Title: Streptomyces coelicolor Oxidoreductase (SCO0763)

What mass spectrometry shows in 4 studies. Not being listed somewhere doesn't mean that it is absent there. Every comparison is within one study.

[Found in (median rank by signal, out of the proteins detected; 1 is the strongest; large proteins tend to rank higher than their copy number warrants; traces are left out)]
- cultured cells; rank 730 of 1800 (3 studies, 590 to 1000)

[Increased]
- Streptomyces coelicolor colonies grown on SFM agar; strain 2H1A vs wild type: 1.7× (n=3)
- Streptomyces coelicolor colonies grown on SFM agar; strain 2H1I vs wild type: 2× (n=3)
- Streptomyces coelicolor colonies grown on SFM agar; strain 9H1A vs wild type: 2.2× (n=3)